Homoserine kinase (TCDM_02119) in Trypanosoma cruzi

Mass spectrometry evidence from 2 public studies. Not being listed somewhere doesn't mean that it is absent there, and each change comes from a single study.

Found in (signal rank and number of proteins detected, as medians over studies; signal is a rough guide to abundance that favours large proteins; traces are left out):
cultured cells: rank 320 of 3400 (2 studies, 320 to 330)
cultured cells (Trypanosoma cruzi with Rattus norvegicus): rank 840 of 3100 (1 study)

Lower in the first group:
Trypanosoma cruzi Sylvio X10 amastigotes purified from infected H9-C2 cardiomyocyte cultures vs Trypanosoma cruzi Sylvio X10 epimastigotes from axenic culture; amastigotes vs epimastigotes: 2.6x (n=4)
Trypanosoma cruzi Sylvio X10 cell culture-derived trypomastigotes from infected H9-C2 cardiomyocyte cultures vs Trypanosoma cruzi Sylvio X10 epimastigotes from axenic culture; cell-derived trypomastigotes vs epimastigotes: 1.5x (n=4)